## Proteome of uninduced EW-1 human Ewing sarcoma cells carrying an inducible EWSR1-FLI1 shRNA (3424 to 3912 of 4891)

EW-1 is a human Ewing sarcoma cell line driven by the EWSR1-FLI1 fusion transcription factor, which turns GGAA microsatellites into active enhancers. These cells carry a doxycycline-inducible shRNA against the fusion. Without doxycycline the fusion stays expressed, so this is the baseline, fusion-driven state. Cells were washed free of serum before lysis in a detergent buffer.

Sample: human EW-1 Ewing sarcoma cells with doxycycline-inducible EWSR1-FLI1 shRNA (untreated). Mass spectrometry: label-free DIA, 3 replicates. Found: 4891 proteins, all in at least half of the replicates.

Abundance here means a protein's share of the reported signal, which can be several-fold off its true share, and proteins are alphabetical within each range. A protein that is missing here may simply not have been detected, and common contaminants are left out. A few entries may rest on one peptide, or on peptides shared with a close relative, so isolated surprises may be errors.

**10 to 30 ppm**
• AACS
• ABCB10
• ABLIM1
• ABR
• ABRAXAS2
• ACAD8
• ACSL1
• ACTB
• ADAM9
• AGRN
• AKAP1
• ALDH1L1
• ALG3
• ARFGAP3
• ARHGEF25
• ARL6IP5
• ARMCX3
• ASH1L
• ATE1
• ATG5
• ATP1B1
• ATP4A
• ATP6AP1
• ATRN
• B2M
• B3GALT6
• B4GAT1
• BABAM2
• BAIAP2
• BCAS2
• BMI1
• BPHL
• BRD2
• C11orf68
• C17orf75
• C5orf22
• C8orf33
• CACUL1
• CALD1
• CAMK2D
• CAP2
• CARMIL2
• CAVIN1
• CC2D1A
• CCDC137
• CCDC28A
• CCDC51
• CCNT1
• CD276
• CD46
• CD63
• CDK11B
• CDS2
• CEP44
• CEP97
• CHMP1A
• CHMP2A
• CHMP6
• CLCN3
• CNBP
• CNP
• CNPY2
• COG1
• COG3
• COMMD3
• COMMD4
• COX7A2L
• CPD
• CPSF4
• CRAT
• CSNK1A1
• CSTF2T
• CTDP1
• CTNNA2
• CUSTOS
• CUX1
• CWC15
• CXADR
• CYFIP2
• DHODH
• DHRS1
• DHRS7B
• DIAPH3
• DLGAP4
• DNAJB12
• DNAJC17
• DPAGT1
• DPH5
• DPP7
• DPY19L1
• DR1
• DSCC1
• DYNLRB1
• EBP
• EEFSEC
• EHMT1
• EIF4E2
• EIPR1
• ELMO1
• ELOA
• ELP4
• EML1
• EPHA2
• ERCC1
• ERCC3
• ERCC6L
• ERG28
• ESRP2
• EXOC8
• EYA3
• EZH2
• FAM162A
• FAM210B
• FAM76A
• FBXL18
• FBXO3
• FLOT1
• FNTB
• FTSJ1
• GALNT1
• GBE1
• GCA
• GDAP1
• GFM2
• GGCX
• GIT1
• GMFB
• GMNN
• GNPAT
• GNPDA2
• GOLGA5
• GOLT1B
• GOSR2
• GPAM
• GPD1L
• GPR107
• GSTM4
• GTF2E1
• H1-2
• HDDC2
• HGH1
• HIF1AN
• HIKESHI
• HKDC1
• HPS6
• HS2ST1
• HSD17B2
• HSPA13
• IFIT2
• IFIT5
• IFT27
• INCENP
• INTS11
• INTS4
• INTS8
• ISG15
• ITGB8
• ITPK1
• ITSN1
• JAGN1
• JPH1
• KATNB1
• KIF3B
• KMO
• KMT2B
• KNOP1
• L2HGDH
• LAMA2
• LAMTOR1
• LEO1
• LIN7A
• LSR
• LUZP1
• LYSMD2
• MACROD1
• MAN1A1
• MAPK14
• MAPRE2
• MBNL1
• MCFD2
• MCM3AP
• MED25
• METTL14
• MGAT1
• MIOS
• MON2
• MRFAP1
• MRPL27
• MRPL34
• MRPL48
• MRPL53
• MRPL55
• MRPS21
• MRPS25
• MSI1
• MSI2
• MT-ND5
• MTA3
• MTMR2
• MTRR
• MYCBP
• NAA20
• NAA30
• NACC1
• NCAM1
• NCAPH2
• NDUFA6
• NDUFAF4
• NDUFB3
• NEU1
• NF2
• NFKBIB
• NHEJ1
• NIT1
• NME3
• NOP9
• NSD2
• NUCB2
• NUDT3
• ORC2
• PAAF1
• PAK1
• PALB2
• PALS1
• PAPSS2
• PARD6B
• PATJ
• PATL1
• PCOLCE2
• PDK4
• PDYN
• PFDN2
• PHLDB1
• PI4K2A
• PLA2G4A
• PLEKHG3
• PLP2
• PLXNA2
• POLR1F
• POLR3A
• POLRMT
• POMGNT1
• POP7
• PPIL2
• PPM1A
• PRC1
• PREPL
• PRKACB
• PRKAR1B
• PRKAR2B
• PRKCD
• PRNP
• PRORP
• PTPRB
• PXN
• QRSL1
• QSOX2
• QTRT2
• R3HDM1
• RAB23
• RAB6C
• RAB8A
• RABGAP1L
• RACGAP1
• RALBP1
• RALGAPA2
• RAP1B
• RASSF5
• RFX1
• RGS9
• RHOBTB3
• RICTOR
• ROMO1
• ROR2
• RPL36A
• RPP40
• RPRD1A
• RPS6KB1
• RPUSD2
• RSRC2
• RWDD4
• S100A13
• SAAL1
• SCO1
• SDHC
• SEC11C
• SEPTIN5
• SETX
• SFSWAP
• SH3BP1
• SHOC2
• SKP2
• SLC12A9
• SLC25A15
• SLC2A1
• SLC30A7
• SLC33A1
• SLC37A4
• SMAD4
• SMAP1
• SMYD5
• SP1
• SP140L
• SPATA16
• SPATS2L
• SPRYD7
• SRFBP1
• SRPK2
• SSU72
• STAT2
• STK39
• STMN2
• STX10
• SVIL
• SYAP1
• SYT1
• TBC1D10B
• TBC1D8B
• TBK1
• TBL1X
• TFB1M
• TFCP2
• THG1L
• TIMELESS
• TIMM22
• TM9SF1
• TMEM106B
• TMEM11
• TMEM167A
• TMEM9
• TMEM97
• TMX4
• TOLLIP
• TOPAZ1
• TOR1AIP2
• TOX4
• TPMT
• TPRKB
• TRABD
• TRAFD1
• TRAPPC3
• TRAPPC8
• TRIM24
• TRIM71
• TRMT2B
• TRMT61A
• TRUB1
• TSEN15
• TTC38
• TUSC3
• TUT4
• TXNRD2
• UBAC1
• UBE2G2
• UBE2H
• UBE2R2
• UBQLN4
• UNC119B
• UQCC1
• UQCRQ
• USP16
• USP19
• USP34
• USP48
• VAMP7
• VCPIP1
• VIPAS39
• VKORC1
• VKORC1L1
• VMP1
• VPS11
• VPS33B
• VPS50
• VTI1A
• WASF2
• WDFY4
• WDR26
• WDR44
• WRNIP1
• XPO6
• XXYLT1
• YIF1B
• ZC3H7B
• ZCCHC8
• ZCRB1
• ZMYND11
• ZNF277
• ZNF280C
• ZNF292
• ZNF593

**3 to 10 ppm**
• ABHD14B
• ACSS2
• AHCYL2
• ANAPC5
• APOL2
• ATP5PF
• ATP6AP2
• B3GAT3
• BAK1
• BPGM
• C2orf49
• C9orf78
• CCDC12
• CCDC59
• CCDC97
• CD248
• CDK13
• CEBPB
• CEP43
• CILP
• CLU
• CNPY3
• CNTRL
• COMMD2
• COMMD8
• DLG2
• DNAJC5
• DPCD
• DPY19L3
• DYNLT1
• EDIL3
• ELOVL1
• EVPL
• FAM107B
• FBLN1
• FBXO7
• FCSK
• FKBP7
• GLMN
• GMDS
• INTS12
• ISOC2
• ITGAV
• ITM2C
• KAT2B
• KGD4
• L3HYPDH
• LAGE3
• MAGED1
• MAIP1
• MARF1
• MCRS1
• MED27
• MORF4L2
• MRPL54
• NCOR1
• NFYA
• OCIAD2
• OTUD7B
• P3H2
• PAM16
• PHF3
• PIGS
• POGLUT2
• PPP6R2
• PSME3IP1
• PTGR2
• PTPRE
• RANBP9
• RBL1
• RBX1
• RRP15
• RWDD1
• SEMA3C
• SIRT1
• SLC7A1
• SMG6
• SNRNP27
• SPC25
• STRN3
• SURF1
• TANGO2
• TAPBP
• TAX1BP3
• TBC1D23
• TDRKH
• TMED1
• TRAPPC1
• TTC19
• TTK
• TUBG1
• URM1
• UTP23
• UTP25
• WARS2
• WNK1
• XPC
• ZFC3H1
• ZNF281